**2 4-dienoyl-CoA reductase [(3E)-enoyl-CoA-producing] (Decr1) in Mesocricetus auratus [A0A1U7QG86]**

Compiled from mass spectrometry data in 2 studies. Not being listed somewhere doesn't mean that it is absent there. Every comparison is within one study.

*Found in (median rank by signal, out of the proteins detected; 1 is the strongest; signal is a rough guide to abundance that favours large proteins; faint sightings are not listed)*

• inferior colliculus  rank 820 of 5000 (1 study)
• BHK-21 cells  rank 2200 of 7000 (1 study)

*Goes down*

• 4 °C cold exposure vs 37 °C [hamster BHK-21 fibroblast cells]: 1.9-fold (n=4)